# SAOUHSC_02905 DUF4176 domain-containing protein in Staphylococcus aureus [Q2FV34]

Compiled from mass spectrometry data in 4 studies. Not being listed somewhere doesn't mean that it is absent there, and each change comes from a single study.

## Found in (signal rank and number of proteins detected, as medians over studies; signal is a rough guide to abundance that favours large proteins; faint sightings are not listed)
• cultured cells: rank 860 of 1600 (3 studies, 760 to 1000)

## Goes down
• monensin-resistant mutant 2 vs susceptible parent strain [Staphylococcus aureus USA300 JE2 strains grown in Mueller-Hinton broth]: 1.4-fold (n=2)
• 3.13 µM I16 vs DMSO, stationary phase [Staphylococcus aureus NCTC 8325 cultures in stationary growth phase]: 1.6-fold (n=3)